== serine--tRNA ligase (VIT_14s0128g00370) in Vitis vinifera ==

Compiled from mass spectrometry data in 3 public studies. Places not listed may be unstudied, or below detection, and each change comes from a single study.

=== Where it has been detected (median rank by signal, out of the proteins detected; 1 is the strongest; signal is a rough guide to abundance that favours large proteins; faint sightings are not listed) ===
- leaf petiole (Vitis vinifera with Grapevine red blotch virus) [#700 of 4000 (1 study)]
- leaf [#690 of 2900 (1 study)]
- leaf (Vitis vinifera with Grapevine red blotch virus) [#760 of 3000 (1 study)]
- leaf petiole [#970 of 3900 (1 study)]
- young leaf (Vitis vinifera with Grapevine red blotch virus) [#880 of 2400 (1 study)]
- young leaf [#930 of 2400 (1 study)]
- berry skin [#610 of 1000 (1 study)]
- berry mesocarp [#710 of 1400 (1 study)]
- berry skin (Vitis vinifera with Vitis berlandieri with Vitis riparia) [#700 of 1000 (1 study)]

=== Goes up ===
- post-veraison vs pre-veraison [berry mesocarp of Niagara Rosada grapevine]: 2.4× (n=3)
- post-veraison vs veraison [berry mesocarp of Niagara Rosada grapevine]: 1.8× (n=3)